## methionine--tRNA ligase (LOC_Os10g26050), Oryza sativa

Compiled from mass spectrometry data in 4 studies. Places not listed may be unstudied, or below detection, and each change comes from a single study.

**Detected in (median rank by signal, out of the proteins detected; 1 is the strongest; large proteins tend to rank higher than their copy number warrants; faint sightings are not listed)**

  leaf (Oryza sativa with Magnaporthe oryzae) [#560 of 2300 (1 study)]
  leaf [#1400 of 6200 (3 studies, 530 to 3800)]
  seedling [#1300 of 4200 (1 study)]